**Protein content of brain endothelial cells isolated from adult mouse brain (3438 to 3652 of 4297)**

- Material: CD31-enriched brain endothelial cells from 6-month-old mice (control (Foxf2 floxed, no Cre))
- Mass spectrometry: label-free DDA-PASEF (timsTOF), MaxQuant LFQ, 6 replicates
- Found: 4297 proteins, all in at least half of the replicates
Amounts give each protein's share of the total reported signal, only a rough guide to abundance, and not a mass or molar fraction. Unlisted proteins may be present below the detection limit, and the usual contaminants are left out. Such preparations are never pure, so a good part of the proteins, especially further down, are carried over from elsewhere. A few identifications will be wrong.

rank	symbol	description	amount (ppm)	found in	usual location
3438	Lars2	Probable leucine--tRNA ligase, mitochondrial	31	6/6	mitochondrion
3439	Ank2	Ankyrin-2	31	6/6	cytoplasm and cytoskeleton
3440	Aldh1l2	Mitochondrial 10-formyltetrahydrofolate dehydrogenase	31	6/6	mitochondrion
3441	Bcas1	Breast carcinoma-amplified sequence 1 homolog	31	6/6	cytoplasm
3442	Syn2	Synapsin-2	31	6/6	synapse
3443	Exog	Nuclease EXOG, mitochondrial	30	6/6	mitochondrion
3444	Wnk1	Serine/threonine-protein kinase WNK1	30	6/6	cytoplasm and nucleus
3445	Man1b1	Endoplasmic reticulum mannosyl-oligosaccharide 1,2-alpha-mannosidase	30	6/6	endoplasmic reticulum
3446	Pomgnt1	Protein O-linked-mannose beta-1,2-N-acetylglucosaminyltransferase 1	30	6/6	Golgi
3447	Arid1a	AT-rich interactive domain-containing protein 1A	30	6/6	nucleus
3448	Rbm47	RNA-binding protein 47	30	6/6	nucleus and cytoplasm
3449	Yif1b	Protein YIF1B	30	6/6	endoplasmic reticulum and Golgi
3450	Lpgat1	Acyl-CoA:lysophosphatidylglycerol acyltransferase 1	30	6/6	endoplasmic reticulum
3451	Golga3	Golgin subfamily A member 3	30	6/6	cytoplasm and Golgi
3452	Commd6	COMM domain-containing protein 6	30	5/6	nucleus and cytoplasm
3453	Dock1	Dedicator of cytokinesis protein 1	30	6/6	cytoplasm and membrane
3454	Itgb4	Integrin beta-4	30	6/6	cell membrane and cell junction
3455	Camk1	Calcium/calmodulin-dependent protein kinase type 1	30	6/6	cytoplasm and nucleus
3456	Prrc2a	Protein PRRC2A	30	6/6	cytoplasm and nucleus
3457	Pex5l	PEX5-related protein	30	4/6	cytoplasm and membrane
3458	Serpina1c/Serpina1a	Alpha-1-antitrypsin 1-3	30	4/6	secreted
3459	Map3k20	Mitogen-activated protein kinase kinase kinase 20	30	6/6	cytoplasm and nucleus
3460	Prkra	Interferon-inducible double-stranded RNA-dependent protein kinase activator A	30	6/6	cytoplasm and perinuclear region
3461	Pld4	5'-3' exonuclease PLD4	30	5/6	endoplasmic reticulum and Golgi
3462	Fen1	Flap endonuclease 1	30	6/6	nucleus and nucleolus
3463	Pdlim4	PDZ and LIM domain protein 4	30	6/6	cytoplasm and cytoskeleton
3464	Parl	Presenilin-associated rhomboid-like protein, mitochondrial	30	3/6	mitochondrion and nucleus
3465	Naa50	N-alpha-acetyltransferase 50	30	6/6	cytoplasm and nucleus
3466	Rufy3	Protein RUFY3	30	5/6	cytoplasm and endomembrane system
3467	Syt2	Synaptotagmin-2	30	5/6	cytoplasmic vesicle and secretory vesicle
3468	Tma7	Translation machinery-associated protein 7	30	5/6	
3469	Mtss1	Protein MTSS 1	30	6/6	cytoplasm and cytoskeleton
3470	She	SH2 domain-containing adapter protein E	30	6/6	
3471	Prcp	Lysosomal Pro-X carboxypeptidase	30	6/6	lysosome
3472	Klc3	Kinesin light chain 3	30	5/6	cytoplasm and cytoskeleton
3473	Clcn7	H(+)/Cl(-) exchange transporter 7	30	6/6	lysosome
3474	Lgmn	Legumain	30	5/6	lysosome
3475	Supt6h	Transcription elongation factor SPT6	30	6/6	nucleus
3476	Sbspon	Somatomedin-B and thrombospondin type-1 domain-containing protein	30	6/6	secreted and extracellular space
3477	Sez6l2	Seizure 6-like protein 2	30	4/6	cell membrane and endoplasmic reticulum
3478	Commd10	COMM domain-containing protein 10	30	6/6	cytoplasm and nucleus
3479	Dennd4c	DENN domain-containing protein 4C	29	6/6	cytoplasmic vesicle membrane and cell membrane
3480	Pptc7	Protein phosphatase PTC7 homolog	29	6/6	mitochondrion
3481	Tcaf2	TRPM8 channel-associated factor 2	29	6/6	cell membrane
3482	Ugdh	UDP-glucose 6-dehydrogenase	29	6/6	
3483	Epdr1	Mammalian ependymin-related protein 1	29	6/6	lysosome and secreted
3484	Gucy1a1	Guanylate cyclase soluble subunit alpha-1	29	6/6	cytoplasm
3485	Dnajb6	DnaJ homolog subfamily B member 6	29	5/6	cytoplasm and perinuclear region
3486	Agfg2	Arf-GAP domain and FG repeat-containing protein 2	29	6/6	
3487	Ncbp1	Nuclear cap-binding protein subunit 1	29	6/6	nucleus and cytoplasm
3488	Grsf1	G-rich sequence factor 1	29	5/6	mitochondrion
3489	Ctnnbip1	Beta-catenin-interacting protein 1	29	4/6	cytoplasm and nucleus
3490	Cfdp1	Craniofacial development protein 1	29	6/6	chromosome and centromere
3491	Ralgapb	Ral GTPase-activating protein subunit beta	29	6/6	
3492	Itgb3	Integrin beta-3	29	5/6	cell membrane and cell projection
3493	Marcksl1	MARCKS-related protein	29	6/6	cytoplasm and cytoskeleton
3494	Trim47	E3 ubiquitin-protein ligase TRIM47	29	6/6	cytoplasm and nucleus
3495	Rbm12	RNA-binding protein 12	29	6/6	nucleus
3496	Tgtp1/Tgtp2	T-cell-specific guanine nucleotide triphosphate-binding protein 1	29	5/6	cytoplasm and endoplasmic reticulum
3497	Eri3	ERI1 exoribonuclease 3	29	5/6	
3498	Setd3	Actin-histidine N-methyltransferase	29	6/6	cytoplasm and nucleus
3499	Sbf1	Myotubularin-related protein 5	29	6/6	cytoplasm and perinuclear region
3500	Llgl1	Lethal(2) giant larvae protein homolog 1	29	6/6	early endosome membrane and Golgi
3501	Tmem38a	Trimeric intracellular cation channel type A	29	6/6	sarcoplasmic reticulum membrane and nucleus
3502	Ttc1	Tetratricopeptide repeat protein 1	29	5/6	
3503	Eif2ak2	Interferon-induced, double-stranded RNA-activated protein kinase	29	6/6	cytoplasm and nucleus
3504	Mapt	Microtubule-associated protein tau	29	6/6	cytoplasm and cytosol
3505	Mcrip1	Mapk-regulated corepressor-interacting protein 1	29	5/6	nucleus and cytoplasm
3506	Rab3gap1	Rab3 GTPase-activating protein catalytic subunit	29	6/6	cytoplasm and endoplasmic reticulum
3507	Epm2aip1	EPM2A-interacting protein 1	29	5/6	endoplasmic reticulum
3508	Nudcd2	NudC domain-containing protein 2	29	5/6	chromosome and centromere
3509	Mest	Mesoderm-specific transcript protein	29	6/6	endoplasmic reticulum
3510	Lyar	Cell growth-regulating nucleolar protein	29	6/6	nucleus and nucleolus
3511	Iba57	Iron-sulfur cluster assembly factor IBA57, mitochondrial	29	6/6	mitochondrion
3512	Psph	Phosphoserine phosphatase	29	6/6	cytoplasm and cytosol
3513	Adra2a	Alpha-2A adrenergic receptor	29	3/6	cell membrane
3514	Pdia5	Protein disulfide-isomerase A5	29	6/6	endoplasmic reticulum
3515	Naalad2	N-acetylated-alpha-linked acidic dipeptidase 2	29	5/6	cell membrane
3516	Gnpnat1	Glucosamine 6-phosphate N-acetyltransferase	29	5/6	Golgi and endosome membrane
3517	Dmgdh	Dimethylglycine dehydrogenase, mitochondrial	29	5/6	mitochondrion
3518	Gm11992	Uncharacterized protein C7orf57 homolog	29	6/6	
3519	Clcn4	H(+)/Cl(-) exchange transporter 4	29	4/6	early endosome membrane and late endosome membrane
3520	Dhrs11	Dehydrogenase/reductase SDR family member 11	29	6/6	secreted
3521	Wdr11	WD repeat-containing protein 11	29	6/6	cytoplasm and cytoskeleton
3522	Svil	Supervillin	29	6/6	cell membrane and cytoplasm
3523	Tmem106b	Transmembrane protein 106B	29	5/6	late endosome membrane and lysosome
3524	Hspbp1	Hsp70-binding protein 1	29	6/6	
3525	Sp3	Transcription factor Sp3	29	6/6	nucleus and pml body
3526	Prepl	Prolyl endopeptidase-like	28	4/6	cytoplasm and cytosol
3527	Synrg	Synergin gamma	28	6/6	cytoplasm and cytosol
3528	Pde8a	High affinity cAMP-specific and IBMX-insensitive 3',5'-cyclic phosphodiesterase 8A	28	5/6	
3529	Fnbp1	Formin-binding protein 1	28	5/6	cytoplasm and cytoskeleton
3530	Dock7	Dedicator of cytokinesis protein 7	28	6/6	cell projection and axon
3531	Hcn2	Potassium/sodium hyperpolarization-activated cyclic nucleotide-gated channel 2	28	5/6	cell membrane
3532	Lyplal1	Lysophospholipase-like protein 1	28	6/6	cytoplasm and cytosol
3533	Gimap4	GTPase IMAP family member 4	28	6/6	cytoplasm and cytosol
3534	Ca5b	Carbonic anhydrase 5B, mitochondrial	28	4/6	mitochondrion
3535	Sec24a	Protein transport protein Sec24A	28	6/6	cytoplasmic vesicle and copii-coated vesicle membrane
3536	Cog7	Conserved oligomeric Golgi complex subunit 7	28	6/6	Golgi
3537	Mgat2	Alpha-1,6-mannosyl-glycoprotein 2-beta-N-acetylglucosaminyltransferase	28	6/6	Golgi
3538	Maged1	Melanoma-associated antigen D1	28	6/6	nucleus and cytoplasm
3539	Tmlhe	Trimethyllysine dioxygenase, mitochondrial	28	6/6	mitochondrion
3540	Cfap36	Cilia- and flagella-associated protein 36	28	6/6	nucleus and cytoplasm
3541	Kl	Klotho	28	6/6	cell membrane and apical cell membrane
3542	Nsun2	RNA cytosine C(5)-methyltransferase NSUN2	28	6/6	nucleus and nucleolus
3543	Mrpl21	Large ribosomal subunit protein bL21m	28	5/6	mitochondrion
3544	Pigu	GPI-anchor transamidase component PIGU	28	4/6	endoplasmic reticulum
3545	Mri1	Methylthioribose-1-phosphate isomerase	28	6/6	cytoplasm and nucleus
3546	Golga2	Golgin subfamily A member 2	28	6/6	Golgi and endoplasmic reticulum
3547	Nisch	Nischarin	28	6/6	cell membrane and cytoplasm
3548	Psmf1	Proteasome inhibitor PI31 subunit	28	6/6	cytoplasm and endoplasmic reticulum
3549	Itpkb	Kinase	28	6/6	
3550	Nhlrc2	NHL repeat-containing protein 2	28	6/6	cytoplasm and cytosol
3551	Spata18	Mitochondria-eating protein	28	6/6	cytoplasm and cytosol
3552	Spg21	Maspardin	28	6/6	cytoplasm
3553	Pygl	Glycogen phosphorylase, liver form	28	6/6	cytoplasm and cytosol
3554	Hspa13	Heat shock 70 kDa protein 13	28	6/6	microsome and endoplasmic reticulum
3555	Fbxo6	F-box only protein 6	28	6/6	cytoplasm
3556	Zc3hc1	Zinc finger C3HC-type protein 1	28	6/6	nucleus
3557	Stard10	START domain-containing protein 10	28	5/6	cell projection and cilium
3558	Atp6v0a2	V-type proton ATPase 116 kDa subunit a 2	28	6/6	cell membrane and endosome membrane
3559	Mrpl1	Large ribosomal subunit protein uL1m	28	6/6	mitochondrion
3560	Yif1a	Protein YIF1A	28	6/6	endoplasmic reticulum and Golgi
3561	Mrpl41	Large ribosomal subunit protein mL41	28	6/6	mitochondrion
3562	Eef1a2	Elongation factor 1-alpha 2	28	5/6	endoplasmic reticulum
3563	Babam2	BRISC and BRCA1-A complex member 2	28	6/6	cytoplasm and nucleus
3564	Rdh10	Retinol dehydrogenase 10	28	5/6	microsome membrane and endoplasmic reticulum
3565	Oxa1l	Mitochondrial inner membrane protein OXA1L	27	6/6	mitochondrion
3566	Cdc42bpa	Serine/threonine-protein kinase MRCK alpha	27	6/6	cytoplasm and cell projection
3567	Slc12a5	Solute carrier family 12 member 5	27	6/6	cell membrane and cell projection
3568	Dpagt1	UDP-N-acetylglucosamine--dolichyl-phosphate N-acetylglucosaminephosphotransferase	27	5/6	endoplasmic reticulum
3569	Pkn1	Serine/threonine-protein kinase N1	27	6/6	cytoplasm and nucleus
3570	Hycc1	Hyccin	27	6/6	cytoplasm and cytosol
3571	B4gat1	Beta-1,4-glucuronyltransferase 1	27	6/6	Golgi
3572	Brcc3	Lys-63-specific deubiquitinase BRCC36	27	6/6	nucleus and cytoplasm
3573	Casp8	Caspase-8	27	6/6	cytoplasm and nucleus
3574	Mrpl53	Large ribosomal subunit protein mL53	27	6/6	mitochondrion
3575	Ndufaf5	Arginine-hydroxylase NDUFAF5, mitochondrial	27	6/6	mitochondrion
3576	Acsl5	Long-chain-fatty-acid--CoA ligase 5	27	6/6	mitochondrion and endoplasmic reticulum
3577	Sars2	Serine--tRNA ligase, mitochondrial	27	6/6	mitochondrion
3578	Rsph4a	Radial spoke head protein 4 homolog A	27	5/6	cytoplasm and cytoskeleton
3579	Mrps16	Small ribosomal subunit protein bS16m	27	6/6	mitochondrion
3580	Vps13c	Intermembrane lipid transfer protein VPS13C	27	6/6	mitochondrion and lipid droplet
3581	Aarsd1	Alanyl-tRNA editing protein Aarsd1	27	5/6	cytoplasm
3582	Rab2b	Ras-related protein Rab-2B	27	6/6	cell membrane and endoplasmic reticulum
3583	Oxr1	Oxidation resistance protein 1	27	6/6	mitochondrion and nucleus
3584	Ubac2	Ubiquitin-associated domain-containing protein 2	27	5/6	endoplasmic reticulum
3585	Ppp6r1	Serine/threonine-protein phosphatase 6 regulatory subunit 1	27	6/6	cytoplasm
3586	Ifit3	Interferon-induced protein with tetratricopeptide repeats 3	27	6/6	cytoplasm and mitochondrion
3587	Pik3c3	Phosphatidylinositol 3-kinase catalytic subunit type 3	27	6/6	midbody and late endosome
3588	Ppp2r2d	Serine/threonine-protein phosphatase 2A 55 kDa regulatory subunit B delta isoform	27	5/6	cytoplasm
3589	Vars2	Valine--tRNA ligase, mitochondrial	27	6/6	mitochondrion
3590	Gfpt1	Glutamine--fructose-6-phosphate aminotransferase [isomerizing] 1	27	6/6	
3591	Mrps17	Small ribosomal subunit protein uS17m	27	6/6	mitochondrion
3592	Ppp2cb	Serine/threonine-protein phosphatase 2A catalytic subunit beta isoform	27	3/6	cytoplasm and nucleus
3593	Slc25a15	Mitochondrial ornithine transporter 1	27	6/6	mitochondrion
3594	Gadd45gip1	Large ribosomal subunit protein mL64	27	5/6	mitochondrion and nucleus
3595	Knop1	Lysine-rich nucleolar protein 1	27	3/6	nucleus and nucleolus
3596	Pla2g15	Lysosomal phospholipase A and acyltransferase	27	5/6	secreted and lysosome
3597	C4b	Complement C4-B	27	6/6	secreted and cell surface
3598	Stub1	E3 ubiquitin-protein ligase CHIP	27	6/6	cytoplasm and nucleus
3599	Irf3	Interferon regulatory factor 3	27	6/6	cytoplasm and nucleus
3600	Ftl1	Ferritin light chain 1	27	5/6	cytoplasm and cytoplasmic vesicle
3601	Elovl7	Very long chain fatty acid elongase 7	27	4/6	endoplasmic reticulum
3602	Atp13a5	Probable cation-transporting ATPase 13A5	27	5/6	membrane
3603	H6pd	GDH/6PGL endoplasmic bifunctional protein	27	6/6	endoplasmic reticulum
3604	Timmdc1	Complex I assembly factor TIMMDC1, mitochondrial	27	6/6	mitochondrion
3605	Arih1	E3 ubiquitin-protein ligase ARIH1	27	6/6	cytoplasm and nucleus
3606	Tprg1l	Tumor protein p63-regulated gene 1-like protein	26	6/6	cytoplasmic vesicle and secretory vesicle
3607	Brd4	Bromodomain-containing protein 4	26	5/6	nucleus and chromosome
3608	Amdhd2	N-acetylglucosamine-6-phosphate deacetylase	26	5/6	
3609	Eipr1	EARP and GARP complex-interacting protein 1	26	6/6	Golgi
3610	Mrps9	Small ribosomal subunit protein uS9m	26	5/6	mitochondrion
3611	Pm20d1	N-fatty-acyl-amino acid synthase/hydrolase PM20D1	26	6/6	secreted
3612	Pde12	2',5'-phosphodiesterase 12	26	5/6	mitochondrion
3613	Mrpl9	Large ribosomal subunit protein bL9m	26	6/6	mitochondrion
3614	Nipa1	Magnesium transporter NIPA1	26	6/6	cell membrane and early endosome
3615	Hmgcs1	Hydroxymethylglutaryl-CoA synthase, cytoplasmic	26	5/6	cytoplasm
3616	Cfap418	Cilia- and flagella-associated protein 418	26	6/6	cytoplasm and photoreceptor inner segment
3617	Stat5a/Stat5b	Signal transducer and activator of transcription 5A	26	4/6	cytoplasm and nucleus
3618	Rbm10	RNA-binding protein 10	26	6/6	nucleus
3619	Ggh	Gamma-glutamyl hydrolase	26	6/6	secreted and extracellular space
3620	Rfk	Riboflavin kinase	26	6/6	cytoplasm
3621	Pde3a	cGMP-inhibited 3',5'-cyclic phosphodiesterase 3A	26	3/6	membrane and cytoplasm
3622	Rpa3	Replication protein A 14 kDa subunit	26	5/6	nucleus
3623	Shtn1	Shootin-1	26	5/6	perikaryon and cell projection
3624	Shank3	SH3 and multiple ankyrin repeat domains protein 3	26	6/6	cytoplasm and synapse
3625	Dtymk	Thymidylate kinase	26	6/6	
3626	Mrps6	Small ribosomal subunit protein bS6m	26	6/6	mitochondrion
3627	Selenoo	Protein adenylyltransferase SelO, mitochondrial	26	6/6	mitochondrion
3628	Nbas	Neuroblastoma amplified sequence	26	6/6	
3629	Exosc3	Exosome complex component RRP40	26	4/6	cytoplasm and nucleus
3630	Extl3	Exostosin-like 3	26	6/6	endoplasmic reticulum and Golgi
3631	Nagk	N-acetyl-D-glucosamine kinase	26	5/6	
3632	Metap1	Methionine aminopeptidase 1	26	6/6	cytoplasm
3633	Stx2	Syntaxin-2	26	6/6	membrane
3634	Yars2	Tyrosine--tRNA ligase, mitochondrial	26	6/6	mitochondrion
3635	Adam15	Disintegrin and metalloproteinase domain-containing protein 15	26	5/6	endomembrane system and cell junction
3636	Acyp2	Acylphosphatase-2	26	3/6	
3637	Slc13a4	Solute carrier family 13 (sodium/sulfate symporters), member 4	26	4/6	
3638	Gimap8	GTPase IMAP family member 8	26	6/6	endoplasmic reticulum and Golgi
3639	Kank4	KN motif and ankyrin repeat domain-containing protein 4	26	4/6	cytoplasm
3640	Ncdn	Neurochondrin	26	6/6	cytoplasm and cytosol
3641	Prpf38b	Pre-mRNA-splicing factor 38B	26	6/6	nucleus
3642	Ubl5	Ubiquitin-like protein 5	25	6/6	cytoplasm and nucleus
3643	Ppfia1	Ppfia1 protein	25	6/6	
3644	Actn3	Alpha-actinin-3	25	5/6	
3645	Aftph	Aftiphilin	25	6/6	cytoplasm and perinuclear region
3646	Pde6d	Retinal rod rhodopsin-sensitive cGMP 3',5'-cyclic phosphodiesterase subunit delta	25	5/6	cytoplasm and cytosol
3647	Ogfr	Opioid growth factor receptor	25	6/6	cytoplasm and nucleus
3648	Pgs1	CDP-diacylglycerol--glycerol-3-phosphate 3-phosphatidyltransferase, mitochondrial	25	6/6	mitochondrion
3649	Gpam	Glycerol-3-phosphate acyltransferase 1, mitochondrial	25	4/6	mitochondrion
3650	Cbfb	Core-binding factor subunit beta	25	3/6	nucleus
3651	Nelfe	Negative elongation factor E	25	6/6	nucleus and chromosome
3652	Mrpl11	Large ribosomal subunit protein uL11m	25	6/6	mitochondrion